**Compounds identified in culture extracts of a soil Yokenella regensburgei isolate**

Yokenella regensburgei is a gram-negative enterobacterium. An isolate from Wisconsin soil was grown in a small liquid culture and extracted with methanol by solid-phase extraction. The extract was analysed by LC-MS/MS. Metabolites were named by matching fragment spectra to reference libraries, so only a small fraction of the extract is named.

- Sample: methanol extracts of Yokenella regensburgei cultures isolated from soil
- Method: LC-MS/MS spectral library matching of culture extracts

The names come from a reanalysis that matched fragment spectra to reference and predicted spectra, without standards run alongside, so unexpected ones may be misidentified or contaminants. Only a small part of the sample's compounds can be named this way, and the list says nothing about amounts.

- C10:0 N-Acyl arginine
- Cyclo(Trp-Pro)
- cyclo(Tyr-Pro)
- Lumichrome

The named compounds are the cyclic dipeptides cyclo(Trp-Pro) and cyclo(Tyr-Pro), an N-decanoyl arginine and lumichrome, a breakdown product of riboflavin. Diketopiperazines like these are secreted by many bacteria, but they can also arise from the peptides of the culture medium.